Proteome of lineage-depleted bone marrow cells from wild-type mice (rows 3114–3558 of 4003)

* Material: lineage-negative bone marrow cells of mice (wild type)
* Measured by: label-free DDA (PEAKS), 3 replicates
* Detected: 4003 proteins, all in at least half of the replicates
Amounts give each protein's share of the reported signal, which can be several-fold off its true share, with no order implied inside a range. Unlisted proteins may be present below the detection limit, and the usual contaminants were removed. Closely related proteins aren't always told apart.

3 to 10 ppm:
* Abcc4, ATP-binding cassette sub-family C (CFTR/MRP) member 4 [E9Q467]
* Abcg2, ATP-binding cassette sub-family G member 2 [A0A0R4J0B6]
* Abitram, Protein Abitram [Q80ZQ9]
* Acap2, Arf-GAP with coiled-coil, ANK repeat and PH domain-containing protein 2 [Q6ZQK5]
* Acot13, Acyl-coenzyme A thioesterase 13 [Q9CQR4]
* Adgre1, Adhesion G protein-coupled receptor E1 [Q61549]
* Adissp, Adipose-secreted signaling protein [Q9D1K7]
* Angpt1, Angiopoietin-1 [O08538]
* Ankrd17, Ankyrin repeat domain-containing protein 17 [A0A0G2JDZ9]
* Apob, Apolipoprotein B-100 [E9Q1Y3]
* Apoo, MICOS complex subunit Mic26 [Q9DCZ4]
* Arhgap18, Rho GTPase-activating protein 18 [Q8K0Q5]
* Arhgap27, Rho GTPase-activating protein 27 [A2AB59]
* Arid2, AT-rich interactive domain-containing protein 2 [E9Q7E2]
* Arid4a, AT-rich interactive domain-containing protein 4A [F8VPQ2]
* Arl2, ADP-ribosylation factor-like protein 2 [Q9D0J4]
* Armc10, Armadillo repeat-containing protein 10 [Q9D0L7]
* Atg3, Ubiquitin-like-conjugating enzyme ATG3 [Q9CPX6]
* Atp1a3, Sodium/potassium-transporting ATPase subunit alpha-3 [Q6PIC6]
* Bod1l, Biorientation of chromosomes in cell division protein 1-like 1 [E9Q6J5]
* Bola1, BolA-like protein 1 [Q9D8S9]
* Brd7, Bromodomain-containing protein 7 [O88665]
* Bysl, Bystin [O54825]
* C2cd5, C2 domain-containing protein 5 [E9Q026]
* Camk2d, Calcium/calmodulin-dependent protein kinase type II subunit delta [E9Q1W0]
* Cavin2, Caveolae-associated protein 2 [Q63918]
* Ccdc134, Coiled-coil domain-containing protein 134 [Q8C7V8]
* Ccdc88c, Protein Daple [Q6VGS5]
* Cd36, Platelet glycoprotein 4 [Q08857]
* Cdc45, Cell division control protein 45 homolog [F8WJ72]
* Cdca7, Cell division cycle-associated protein 7 [Q9D0M2]
* Cdk13, Cyclin-dependent kinase 13 [A0A1Y7VLM0]
* Cdk9, Cyclin-dependent kinase 9 [Q99J95]
* Cebpa, CCAAT/enhancer-binding protein alpha [P53566]
* Cgas, Cyclic GMP-AMP synthase [Q8C6L5]
* Chid1, Chitinase domain-containing protein 1 [A0A0R4J058]
* Chmp5, Charged multivesicular body protein 5 [Q9D7S9]
* Clcc1, Chloride channel CLIC-like protein 1 [Q99LI2]
* Clpp, ATP-dependent Clp protease proteolytic subunit, mitochondrial [O88696]
* Col6a1, Collagen alpha-1(VI) chain [Q04857]
* Cp, Ceruloplasmin [G3X9T8]
* Crnkl1, Crooked neck-like protein 1 [P63154]
* Cul2, Cullin-2 [Q9D4H8]
* Cul5, Cullin-5 [Q9D5V5]
* Cux1, Homeobox protein cut-like [E9QKE9]
* Cyb5r4, Cytochrome b5 reductase 4 [Q3TDX8]
* Cyfip1, Cytoplasmic FMR1-interacting protein 1 [Q7TMB8]
* Cyth4, Cytohesin-4 [Q80YW0]
* Dcaf13, DDB1- and CUL4-associated factor 13 [Q6PAC3]
* Dcp1a, mRNA-decapping enzyme 1A [Q91YD3]
* Dctn5, Dynactin subunit 5 [Q9QZB9]
* Ddx10, Probable ATP-dependent RNA helicase DDX10 [Q80Y44]
* Ddx24, ATP-dependent RNA helicase DDX24 [Q9ESV0]
* Ddx31, ATP-dependent DNA helicase DDX31 [Q6NZQ2]
* Ddx49, Probable ATP-dependent RNA helicase DDX49 [Q4FZF3]
* Ddx55, RNA helicase [E9Q9T6]
* Dennd4b, DENN domain-containing protein 4B [Q3U1Y4]
* Dennd4c, DENN domain-containing protein 4C [A6H8H2]
* Dffa, DNA fragmentation factor subunit alpha [O54786]
* Dgcr8, Microprocessor complex subunit DGCR8 [Q9EQM6]
* Dhcr7, 7-dehydrocholesterol reductase [O88455]
* Dhdh, Trans-1,2-dihydrobenzene-1,2-diol dehydrogenase [Q9DBB8]
* Dhrs7, Dehydrogenase/reductase SDR family member 7 [Q9CXR1]
* Dlgap5, Disks large-associated protein 5 [A0A2I3BQS1]
* Dmac1, Distal membrane-arm assembly complex protein 1 [Q9CQ00]
* Dnajb12, DnaJ homolog subfamily B member 12 [Q9QYI4]
* Dpep1, Dipeptidase 1 [P31428]
* Dpy19l1, Protein C-mannosyl-transferase DPY19L1 [A6X919]
* Dync1li2, Cytoplasmic dynein 1 light intermediate chain 2 [Q6PDL0]
* Dyrk1a, Dual specificity tyrosine-phosphorylation-regulated kinase 1A [Q61214]
* Eif4g3, Eukaryotic translation initiation factor 4 gamma 3 [Z4YKC4]
* Elovl1, Very long chain fatty acid elongase 1 [Q9JLJ5]
* Engase, Cytosolic endo-beta-N-acetylglucosaminidase [Q8BX80]
* Enoph1, Enolase-phosphatase E1 [Q8BGB7]
* Entpd5, Ectonucleoside triphosphate diphosphohydrolase 5 [Q9WUZ9]
* Epn1, Epsin-1 [Q80VP1]
* Ergic3, Endoplasmic reticulum-Golgi intermediate compartment protein 3 [Q9CQE7]
* Eri1, 3'-5' exoribonuclease 1 [A0A0R4J0C8]
* Exoc2, Exocyst complex component 2 [Q9D4H1]
* Exoc4, Exocyst complex component 4 [O35382]
* Exosc6, Exosome complex component MTR3 [Q8BTW3]
* Faah, Fatty-acid amide hydrolase 1 [O08914]
* Fam111a, Serine protease FAM111A [Q9D2L9]
* Fam3c, DNA segment Chr 6 Wayne State University 176 expressed isoform CRA_a [G3X9I1]
* Fam98c, Family with sequence similarity 98 member C [E9PYD1]
* Fbxo7, F-box only protein 7 [Q3U7U3]
* Fcho1, F-BAR domain only protein 1 [Q8K285]
* Fdps, Farnesyl pyrophosphate synthase [Q920E5]
* Fhl3, Four and a half LIM domains protein 3 [Q9R059]
* Fnbp4, Formin-binding protein 4 [Q6ZQ03]
* Fxr2, Fragile X mental retardation syndrome-related protein 2 [Q6P5B5]
* Gga2, ADP-ribosylation factor-binding protein GGA2 [Q6P5E6]
* Ggt5, Glutathione hydrolase 5 proenzyme [Q9Z2A9]
* Gimap7, GTPase IMAP family member 7 [Q8R379]
* Gk, Glycerol kinase [B1ASZ3]
* Gm21992, Predicted gene 21992 [F7BGR7]
* Gm42715, Predicted gene 42715 [A0A087WP63]
* Gm43738, Predicted gene 43738 [A0A0G2JEA5]
* Gpd1l, Glycerol-3-phosphate dehydrogenase 1-like protein [Q3ULJ0]
* Gtf3c1, General transcription factor 3C polypeptide 1 [A0A0U1RPD8]
* Hectd3, E3 ubiquitin-protein ligase HECTD3 [Q3U487]
* Hectd4, HECT domain E3 ubiquitin protein ligase 4 [E9Q2E4]
* Helb, DNA helicase B [Q6NVF4]
* Helz2, Helicase with zinc finger domain 2 [A2AS05]
* Hgsnat, Heparan-alpha-glucosaminide N-acetyltransferase [Q3UDW8]
* Hira, Protein HIRA [Q61666]
* Hmg20a, High mobility group protein 20A [Q9DC33]
* Hpx, Hemopexin [Q91X72]
* Hspa1a, Heat shock 70 kDa protein 1A [Q61696]
* Hypk, Huntingtin-interacting protein K [Q9CR41]
* Ifngr1, Interferon gamma receptor 1 [P15261]
* Ighv14-2, Immunoglobulin heavy variable 14-2 [A0A075B5R7]
* Ighv6-3, Immunoglobulin heavy variable 6-3 [A0A075B5T2]
* Igkv12-46, Immunoglobulin kappa variable 12-46 [A0A140T8P6]
* Iglc2, Ig lambda-2 chain C region [P01844]
* Ikbkb, Ikbkb protein [Q5D0E0]
* Ing5, Inhibitor of growth protein 5 [Q9D8Y8]
* Inpp1, Inositol polyphosphate 1-phosphatase [P49442]
* Ints14, Integrator complex subunit 14 [Q8R3P6]
* Irgm1, Immunity-related GTPase family M protein 1 [J7NUP1]
* Ist1, IST1 homolog [Q9CX00]
* Itgad, Integrin alpha-D [H3BKX8]
* Itgav, Integrin alpha-V [A2AKI5]
* Itgb7, Integrin beta-7 [P26011]
* Jmjd6, Bifunctional arginine demethylase and lysyl-hydroxylase JMJD6 [G3UVU9]
* Kbtbd11, Kelch repeat and BTB domain-containing protein 11 [Q8BNW9]
* Kctd1, BTB/POZ domain-containing protein KCTD1 [E9Q6T9]
* Kin, DNA/RNA-binding protein KIN17 [Q8K339]
* Kit, Mast/stem cell growth factor receptor Kit [P05532]
* Klhdc4, Kelch domain-containing protein 4 [G3UZ63]
* Knl1, Outer kinetochore KNL1 complex subunit KNL1 [Q66JQ7]
* Kntc1, Kinetochore-associated protein 1 [Q8C3Y4]
* Ktn1, Kinectin [A0A087WQD0]
* Larp4, La-related protein 4 [E9Q066]
* Ldb3, LIM domain-binding protein 3 [E9PYJ9]
* Ldlrap1, Low density lipoprotein receptor adapter protein 1 [Q8C142]
* Lipe, Hormone-sensitive lipase [P54310]
* Lmf1, Lipase maturation factor [Z4YJR1]
* Lonp2, Lon protease homolog 2, peroxisomal [Q9DBN5]
* Lpcat1, Lysophosphatidylcholine acyltransferase 1 [Q3TFD2]
* Lpxn, Leupaxin [Q99N69]
* Lrp1, Low density lipoprotein receptor-related protein 1 [A0A0R4J0I9]
* Lrrc32, Transforming growth factor beta activator LRRC32 [G3XA59]
* Lrrc40, Leucine rich repeat containing 40 isoform CRA_a [A0A0R4J0W6]
* Lrrfip2, Leucine-rich repeat flightless-interacting protein 2 [E9QN52]
* Lsm8, U6 snRNA-associated Sm-like protein LSm8 [Q6ZWM4]
* Ltn1, E3 ubiquitin-protein ligase listerin [Q6A009]
* Mak16, Protein MAK16 homolog [Q8BGS0]
* Man1b1, Endoplasmic reticulum mannosyl-oligosaccharide 1,2-alpha-mannosidase [A2AJ15]
* Maz, Myc-associated zinc finger protein [A0A0U1RNL9]
* Mbd3, Methyl-CpG-binding domain protein 3 [D3YTR5]
* Mcee, Methylmalonyl-CoA epimerase, mitochondrial [Q9D1I5]
* Mcm3ap, Germinal-center associated nuclear protein [Q9WUU9]
* Med1, Mediator of RNA polymerase II transcription subunit 1 [Q925J9]
* Micos13, MICOS complex subunit MIC13 [Q8R404]
* Micu2, Calcium uptake protein 2, mitochondrial [Q8CD10]
* Mkln1, Muskelin [O89050]
* Mon2, Mon2 protein [B9EKJ3]
* Mpc2, Mitochondrial pyruvate carrier 2 [Q9D023]
* Mpi, Mannose-6-phosphate isomerase [Q924M7]
* Mroh2b, Maestro heat-like repeat-containing protein family member 2B [Q7M6Y6]
* Mrpl14, Large ribosomal subunit protein uL14m [Q9D1I6]
* Mrpl15, Large ribosomal subunit protein uL15m [Q9CPR5]
* Mrpl16, Large ribosomal subunit protein uL16m [Q99N93]
* Mrpl23, Large ribosomal subunit protein uL23m [O35972]
* Mrpl3, 39S ribosomal protein L3 mitochondrial [D3Z456]
* Mrpl45, Large ribosomal subunit protein mL45 [Q9D0Q7]
* Mrpl9, Large ribosomal subunit protein bL9m [Q99N94]
* Mrps11, Small ribosomal subunit protein uS11m [Q9DCA2]
* Mrps15, Small ribosomal subunit protein uS15m [Q9DC71]
* Mrps35, Small ribosomal subunit protein mS35 [Q8BJZ4]
* Mtor, Serine/threonine-protein kinase mTOR [Q9JLN9]
* Muc13, Mucin-13 [P19467]
* Myh15, Myosin heavy chain 15 [E9Q264]
* Myh7, Myosin-7 [Q91Z83]
* Nagpa, N-acetylglucosamine-1-phosphodiester alpha-N-acetylglucosaminidase [Q8BJ48]
* Naxe, NAD(P)H-hydrate epimerase [Q8K4Z3]
* Nbn, Nibrin [Q9R207]
* Nck1, SH2/SH3 adapter protein Nck1 [Q99M51]
* Ncor2, Nuclear receptor corepressor 2 [E9Q9V3]
* Ndrg3, Protein NDRG3 [Q9QYF9]
* Nek7, Serine/threonine-protein kinase Nek7 [Q9ES74]
* Neu1, Sialidase-1 [O35657]
* Nob1, RNA-binding protein NOB1 [Q8BW10]
* Noc3l, Nucleolar complex protein 3 homolog [Q8VI84]
* Nol8, Nucleolar protein 8 [E9QKD1]
* Nova2, RNA-binding protein Nova-2 [A0A1W2P872]
* Nt5dc2, 5'-nucleotidase domain containing 2 [A0A2I3BQR1]
* Nubp1, Cytosolic Fe-S cluster assembly factor NUBP1 [Q9R060]
* Nudcd2, NudC domain-containing protein 2 [Q9CQ48]
* Nup188, Nucleoporin NUP188 [Q6ZQH8]
* Nxt1, NTF2-related export protein 1 [Q9QZV9]
* Obscn, Obscurin [A2AAJ9]
* Osbpl2, Oxysterol-binding protein-related protein 2 [Q8BX94]
* P01638, Ig kappa chain V-V region L6
* Parp14, Protein mono-ADP-ribosyltransferase PARP14 [Q2EMV9]
* Pax5, Paired box protein Pax-5 [G3UX39]
* Pbdc1, Protein PBDC1 [Q9D0B6]
* Pcf11, Pre-mRNA cleavage complex 2 protein Pcf11 [G3X9Z4]
* Pdcd5, Programmed cell death protein 5 [P56812]
* Pdlim7, PDZ and LIM domain protein 7 [Q3TJD7]
* Pdpk1, 3-phosphoinositide-dependent protein kinase 1 [F2Z400]
* Phactr4, Phosphatase and actin regulator 4 [Q501J7]
* Phc2, Polyhomeotic-like protein 2 [Q9QWH1]
* Phf10, PHD finger protein 10 [K4DI61]
* Phf2, Lysine-specific demethylase PHF2 [Q9WTU0]
* Pias1, E3 SUMO-protein ligase PIAS1 [O88907]
* Pilra, Paired immunoglobulin-like type 2 receptor alpha [Q2YFS3]
* Pip4k2b, Phosphatidylinositol 5-phosphate 4-kinase type-2 beta [Q80XI4]
* Pip4k2c, Phosphatidylinositol 5-phosphate 4-kinase type-2 gamma [Q91XU3]
* Plscr1, Phospholipid scramblase 1 [Q9JJ00]
* Pmpca, Mitochondrial-processing peptidase subunit alpha [Q9DC61]
* Pnp2, Purine nucleoside phosphorylase [Q9D8C9]
* Poglut1, Protein O-glucosyltransferase 1 [Q8BYB9]
* Poglut2, Protein O-glucosyltransferase 2 [Q9JHP7]
* Pogz, Pogo transposable element with ZNF domain [D3YUW8]
* Pole3, DNA polymerase epsilon subunit 3 [A0A0R4J091]
* Polr1b, DNA-directed RNA polymerase I subunit RPA2 [P70700]
* Polr2e, DNA-directed RNA polymerases I, II, and III subunit RPABC1 [Q80UW8]
* Pom121, Nuclear envelope pore membrane protein POM 121 [Q8K3Z9]
* Pou2f1, POU domain protein [A0A0A0MQM6]
* Ppil3, Peptidyl-prolyl cis-trans isomerase-like 3 [Q9D6L8]
* Ppme1, Protein phosphatase methylesterase 1 [Q8BVQ5]
* Ppp1cc, Serine/threonine-protein phosphatase PP1-gamma catalytic subunit [P63087]
* Ppp2r5c, Serine/threonine-protein phosphatase 2A 56 kDa regulatory subunit gamma isoform [Q60996]
* Ppp3r1, Calcineurin subunit B type 1 [Q63810]
* Prcc, Papillary Renal Cell carcinoma (Translocation-associated) [Q9EQC8]
* Prkar2a, cAMP-dependent protein kinase type II-alpha regulatory subunit [A0A0A6YX73]
* Pros1, Vitamin K-dependent protein S [Q08761]
* Psmg2, Proteasome assembly chaperone 2 [Q9EST4]
* Ptpra, Receptor-type tyrosine-protein phosphatase [Q91V35]
* Pus7l, Pseudouridylate synthase PUS7L [Q8CE46]
* Pym1, Partner of Y14 and mago [Q8CHP5]
* Q8C708, Transmembrane protein C16orf54 homolog
* Rab5b, Ras-related protein Rab-5B [P61021]
* Rab9a, Ras-related protein Rab-9A [Q9R0M6]
* Ralgapb, Ral GTPase-activating protein subunit beta [F8WHN4]
* Rap1gap2, Rap1 GTPase-activating protein 2 [Q5SVL6]
* Rasa1, RAS p21 protein activator 1 [E9PYG6]
* Rassf4, Ras association domain-containing protein 4 [Q8CB96]
* Rbks, Ribokinase [Q8R1Q9]
* Rbm33, RNA-binding protein 33 [D3Z5I9]
* Rdh12, Retinol dehydrogenase 12 [A0A0R4J1M3]
* Recql, ATP-dependent DNA helicase [E9Q3N0]
* Reep5, Receptor expression-enhancing protein [G3X8R0]
* Rel, Proto-oncogene c-Rel [A4QPD3]
* Rfc3, Replication factor C subunit 3 [Q8R323]
* Ric8a, Chaperone Ric-8A [Q3TIR3]
* Rmc1, Regulator of MON1-CCZ1 complex [Q8VC42]
* Rmdn3, Regulator of microtubule dynamics protein 3 [Q3UJU9]
* Rnaseh2a, Ribonuclease H2 subunit A [Q9CWY8]
* Rnf40, E3 ubiquitin-protein ligase BRE1B [Q3U319]
* Rpa3, Replication protein A 14 kDa subunit [Q9CQ71]
* Rpe, Ribulose-phosphate 3-epimerase [B2KGF0]
* Rpp38, Ribonuclease P protein subunit p38 [Q80UU2]
* Rps19bp1, Active regulator of SIRT1 [Q8C6B9]
* Rps6ka2, Ribosomal protein S6 kinase alpha-2 [Q9WUT3]
* Rptor, Regulatory-associated protein of mTOR [Q8K4Q0]
* Rrp8, Ribosomal RNA-processing protein 8 [Q9DB85]
* Rsrc2, Arginine/serine-rich coiled-coil protein 2 [S4R265]
* Runx3, Runt-related transcription factor 3 [Q64131]
* Rwdd1, RWD domain-containing protein 1 [Q9CQK7]
* S100a4, Protein S100-A4 [A0A0G2JGD2]
* Sars2, Serine--tRNA ligase, mitochondrial [Q9JJL8]
* Scyl2, SCY1-like protein 2 [G5E8J9]
* Sdad1, Protein SDA1 homolog [A0A0J9YV20]
* Sdsl, Serine dehydratase-like [Q8R238]
* Sec16a, Protein transport protein Sec16A [E9QAT4]
* Sec22b, Vesicle-trafficking protein SEC22b [O08547]
* Septin8, Septin-8 [Q8CHH9]
* Serpinb2, Plasminogen activator inhibitor 2, macrophage [P12388]
* Setd2, Histone-lysine N-methyltransferase SETD2 [E9Q5F9]
* Sfswap, Splicing factor, suppressor of white-apricot homolog [Q3USH5]
* Sgta, Small glutamine-rich tetratricopeptide repeat-containing protein alpha [Q8BJU0]
* Sidt2, SID1 transmembrane family member 2 [E0CXC7]
* Sirt1, NAD-dependent protein deacetylase sirtuin-1 [Q3UNI1]
* Slbp, Histone RNA hairpin-binding protein [A0A0J9YV40]
* Slc12a6, Solute carrier family 12 member 6 [Q924N4]
* Slc16a10, Monocarboxylate transporter 10 [Q3U9N9]
* Slc25a21, Mitochondrial 2-oxodicarboxylate carrier [Q8BZ09]
* Slc25a22, Mitochondrial glutamate carrier 1 [Q9D6M3]
* Slc29a3, Equilibrative nucleoside transporter 3 [Q99P65]
* Slc30a5, Zinc transporter 5 [A0A286YDV6]
* Slc35f6, Solute carrier family 35 member F6 [A0A0G2JEG3]
* Slc66a3, Solute carrier family 66 member 3 [Q8C6U2]
* Smc5, Structural maintenance of chromosomes protein 5 [Q8CG46]
* Smpd4, Sphingomyelin phosphodiesterase 4 [Q6ZPR5]
* Snap29, Synaptosomal-associated protein 29 [Q9ERB0]
* Snip1, Smad nuclear-interacting protein 1 [Q8BIZ6]
* Snrpf, Small nuclear ribonucleoprotein F [P62307]
* Snx6, Sorting nexin-6 [Q6P8X1]
* Specc1, Cytospin-B [A0A0J9YTU3]
* Spout1, 28S rRNA (uridine-N(3))-methyltransferase [Q3UHX9]
* Srpk2, SRSF protein kinase 2 [O54781]
* Stat5b, Signal transducer and activator of transcription 5B [P42232]
* Steep1, STING ER exit protein [Q8VDP2]
* Stil, SCL-interrupting locus protein homolog [Q60988]
* Sting1, Stimulator of interferon genes protein [Q3TBT3]
* Stk17b, Serine/threonine-protein kinase 17B [Q8BG48]
* Strn4, Striatin-4 [P58404]
* Sumf2, Inactive C-alpha-formylglycine-generating enzyme 2 [Q8BPG6]
* Sun1, SUN domain-containing protein 1 [Q9D666]
* Suox, Sulfite oxidase, mitochondrial [Q8R086]
* Syf2, Pre-mRNA-splicing factor SYF2 [Q9D198]
* Synj1, Synaptojanin-1 [Q8CHC4]
* Synj2bp, Synaptojanin-2-binding protein [Q9D6K5]
* Tacc3, Transforming acidic coiled-coil-containing protein 3 [Q6NV52]
* Taco1, Translational activator of cytochrome c oxidase 1 [Q8K0Z7]
* Taf5, Transcription initiation factor TFIID subunit 5 [Q8C092]
* Taf7, Transcription initiation factor TFIID subunit 7 [Q9R1C0]
* Tars3, Threonine--tRNA ligase 2, cytoplasmic [Q8BLY2]
* Tax1bp1, Tax1-binding protein 1 homolog [Q3UKC1]
* Tbc1d4, TBC1 domain family member 4 [E0CX53]
* Tbk1, Serine/threonine-protein kinase TBK1 [Q9WUN2]
* Timm13, Mitochondrial import inner membrane translocase subunit Tim13 [A0A1W2P756]
* Timm22, Mitochondrial import inner membrane translocase subunit Tim22 [Z4YN86]
* Tipin, TIMELESS-interacting protein [Q91WA1]
* Tm9sf1, Transmembrane 9 superfamily member [D6RGM8]
* Tmx2, Thioredoxin-related transmembrane protein 2 [Q9D710]
* Tradd, Tumor necrosis factor receptor type 1-associated DEATH domain protein [Q3U0V2]
* Trpv2, Transient receptor potential cation channel subfamily V member 2 [Q9WTR1]
* Tubgcp2, Gamma-tubulin complex component 2 [Q921G8]
* Tubgcp3, Gamma-tubulin complex component 3 [P58854]
* Txn2, Thioredoxin, mitochondrial [P97493]
* Ubap1l, Ubiquitin-associated protein 1-like [G3UW59]
* Ubp1, Upstream-binding protein 1 [Q811S7]
* Ubr2, E3 ubiquitin-protein ligase UBR2 [Q6WKZ8]
* Ufsp2, Ufm1-specific protease 2 [Q99K23]
* Uhrf2, E3 ubiquitin-protein ligase UHRF2 [Q7TMI3]
* Upf3b, UPF3 regulator of nonsense transcripts homolog B (yeast) [Q3ULL6]
* Urb1, Nucleolar pre-ribosomal-associated protein 1 [Q571H0]
* Usp3, Ubiquitin carboxyl-terminal hydrolase 3 [Q91W36]
* Vps45, Vacuolar protein sorting-associated protein 45 [P97390]
* Vrk2, Serine/threonine-protein kinase VRK2 [Q8BN21]
* Vwa8, von Willebrand factor A domain-containing protein 8 [Q8CC88]
* Washc4, WASH complex subunit 4 [Q3UMB9]
* Wdr4, tRNA (guanine-N(7)-)-methyltransferase non-catalytic subunit WDR4 [Q9EP82]
* Wdr48, WD repeat-containing protein 48 [Q8BH57]
* Wdr55, WD repeat-containing protein 55 [Q9CX97]
* Wdr76, WD repeat-containing protein 76 [A6PWY4]
* Wiz, Protein Wiz [F6ZBR8]
* Wtap, Pre-mRNA-splicing regulator WTAP [Q9ER69]
* Xrcc5, X-ray repair cross-complementing protein 5 [P27641]
* Ykt6, Synaptobrevin homolog YKT6 [Q9CQW1]
* Ythdc2, 3'-5' RNA helicase YTHDC2 [B2RR83]
* Zbtb7a, Zinc finger and BTB domain-containing protein 7A [O88939]
* Zc3h13, Zinc finger CCCH domain-containing protein 13 [E9Q784]
* Zc3hc1, Zinc finger C3HC-type protein 1 [Q80YV2]
* Zfand6, AN1-type zinc finger protein 6 [A0A140LJF3]
* Zgpat, Zinc finger CCCH-type with G patch domain-containing protein [Q8VDM1]
* Znf592, Zinc finger protein 592 [Q8BHZ4]
* Znf593, Zinc finger protein 593 [Q9DB42]
* Znf622, Cytoplasmic 60S subunit biogenesis factor ZNF622 [Q91VY9]
* Znf740, Zinc finger protein 740 [Q6NZQ6]

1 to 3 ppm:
* Abhd5, 1-acylglycerol-3-phosphate O-acyltransferase ABHD5 [Q9DBL9]
* Acad11, Acyl-CoA dehydrogenase family member 11 [A0A0R4J0I6]
* Acsf3, Malonate--CoA ligase ACSF3, mitochondrial [Q3URE1]
* Adar, Double-stranded RNA-specific adenosine deaminase [Q99MU3]
* Afg2a, ATPase family gene 2 protein homolog A [Q3UMC0]
* Akap8l, A kinase (PRKA) anchor protein 8-like [Q5RL57]
* Alg3, Dol-P-Man:Man(5)GlcNAc(2)-PP-Dol alpha-1,3-mannosyltransferase [Q8K2A8]
* Ampd3, AMP deaminase 3 [O08739]
* Angel2, Protein angel homolog 2 [Q8K1C0]
* Arfgef2, Brefeldin A-inhibited guanine nucleotide-exchange protein 2 [A2A5R2]
* Aven, Apoptosis caspase activation inhibitor isoform CRA_c [A2AGL5]
* Brcc3, Lys-63-specific deubiquitinase BRCC36 [P46737]
* Cab39, Calcium-binding protein 39 [Q06138]
* Casc3, Protein CASC3 [Q8K3W3]
* Cdc42bpa, Non-specific serine/threonine protein kinase [D3YYN8]
* Cdk7, Cyclin-dependent kinase 7 [A0A286YDC0]
* Chd1, Chromodomain-helicase-DNA-binding protein 1 [P40201]
* Chek1, Serine/threonine-protein kinase Chk1 [O35280]
* Ckmt2, Creatine kinase S-type, mitochondrial [Q6P8J7]
* Col6a3, Collagen type VI alpha 3 [J3QQ16]
* Crk, Adapter molecule crk [Q5ND50]
* Ctu2, Cytoplasmic tRNA 2-thiolation protein 2 [Q3U308]
* Dcaf1, DDB1- and CUL4-associated factor 1 [Q80TR8]
* Ddx20, Probable ATP-dependent RNA helicase DDX20 [Q9JJY4]
* Ddx51, ATP-dependent RNA helicase DDX51 [Q6P9R1]
* Dock5, Dedicator of cytokinesis protein 5 [B2RY04]
* Eif4e2, Eukaryotic translation initiation factor 4E member 2 [Q0P688]
* Elf2, ETS-related transcription factor Elf-2 [A0A0B4J1G5]
* Epb41l1, Band 4.1-like protein 1 [E9PV14]
* Ergic2, Endoplasmic reticulum-Golgi intermediate compartment protein 2 [A0A0N4SVQ6]
* Esf1, ESF1 homolog [Q3V1V3]
* Exoc1, Exocyst complex component 1 [Q6P1Y9]
* Exosc5, Exosome complex component RRP46 [Q9CRA8]
* Fis1, Mitochondrial fission 1 protein [Q9CQ92]
* Fuca2, Plasma alpha-L-fucosidase [Q99KR8]
* Gas7, Growth arrest-specific protein 7 [B1ATI9]
* Gbp2, Guanylate-binding protein 2 [Q9Z0E6]
* Gldc, Glycine dehydrogenase (decarboxylating), mitochondrial [Q91W43]
* Herc1, HECT and RLD domain-containing E3 ubiquitin protein ligase family member 1 [E9PZP8]
* Iba57, Iron-sulfur cluster assembly factor IBA57, mitochondrial [Q8CAK1]
* Ino80, Chromatin-remodeling ATPase INO80 [Q6ZPV2]
* Khnyn, Protein KHNYN [A0A2I3BPI4]
* Maea, E3 ubiquitin-protein transferase MAEA [Q4VC33]
* Map2k4, Dual specificity mitogen-activated protein kinase kinase 4 [P47809]
* Map4k4, Mitogen-activated protein kinase kinase kinase kinase 4 [P97820]
* Mbp, Myelin basic protein [F6TYB7]
* Med19, Mediator of RNA polymerase II transcription subunit 19 [Q8C1S0]
* Mgam, Maltase-glucoamylase [B5THE2]
* Mrpl41, Large ribosomal subunit protein mL41 [Q9CQN7]
* Mrps2, Small ribosomal subunit protein uS2m [Q924T2]
* Mrps30, Large ribosomal subunit protein mL65 [Q9D0G0]
* Mtr, Methionine synthase [A6H5Y3]
* Myh6, Myosin-6 [Q02566]
* Myo1b, Unconventional myosin-Ib [E9QNH6]
* Myo1d, Unconventional myosin-Id [Q5SYD0]
* Nacc1, Nucleus accumbens-associated protein 1 [Q7TSZ8]
* Ncapg2, Condensin-2 complex subunit G2 [Q6DFV1]
* Nhlrc3, NHL repeat-containing protein 3 [Q8CCH2]
* Nif3l1, NIF3-like protein 1 [Q9EQ80]
* Nit1, Deaminated glutathione amidase [Q8VDK1]
* Ntan1, Protein N-terminal asparagine amidohydrolase [Q64311]
* Parvb, Beta-parvin [Q9ES46]
* Pcif1, mRNA (2'-O-methyladenosine-N(6)-)-methyltransferase [P59114]
* Pdcd10, Programmed cell death protein 10 [Q8VE70]
* Pdcd6, Programmed cell death protein 6 [P12815]
* Pign, GPI ethanolamine phosphate transferase 1 [G3X9F1]
* Prodh, Proline dehydrogenase 1, mitochondrial [Q9WU79]
* Rap2a, Ras-related protein Rap-2a [Q80ZJ1]
* Rapgef6, Rap guanine nucleotide exchange factor (GEF) 6 [Q5NCJ1]
* Rcl1, RNA 3'-terminal phosphate cyclase-like protein [Q9JJT0]
* Rev3l, DNA polymerase zeta catalytic subunit [Q61493]
* Rfx1, MHC class II regulatory factor RFX1 [A0A1B0GRV3]
* Rims1, Regulating synaptic membrane exocytosis protein 1 [Q99NE5]
* Sec24a, Protein transport protein Sec24A [Q3U2P1]
* Senp3, Sentrin-specific protease 3 [Q9EP97]
* Sgpp1, Sphingosine-1-phosphate phosphatase 1 [Q9JI99]
* Slc43a1, Large neutral amino acids transporter small subunit 3 [Q8BSM7]
* Slc44a1, Choline transporter-like protein 1 [Q6X893]
* Slx9, Ribosome biogenesis protein SLX9 homolog [P58468]
* Smyd5, Protein-lysine N-trimethyltransferase SMYD5 [Q3TYX3]
* Srek1, Splicing regulatory glutamine/lysine-rich protein 1 [Q8BZX4]
* Stat4, Signal transducer and activator of transcription [Q3V157]
* Stxbp3, Syntaxin-binding protein 3 [Q60770]
* Tkfc, Triokinase/FMN cyclase [Q8VC30]
* Tlk1, Serine/threonine-protein kinase tousled-like 1 [Q8C0V0]
* Tor4a, Torsin-4A [Q8BH02]
* Trappc13, Trafficking protein particle complex subunit 13 [Q3TIR1]
* Ttc1, Tetratricopeptide repeat protein 1 [Q91Z38]
* Utp11, Probable U3 small nucleolar RNA-associated protein 11 [Q9CZJ1]
* Vamp7, Vesicle-associated membrane protein 7 [P70280]
* Zfand2b, AN1-type zinc finger protein 2B [E0CY18]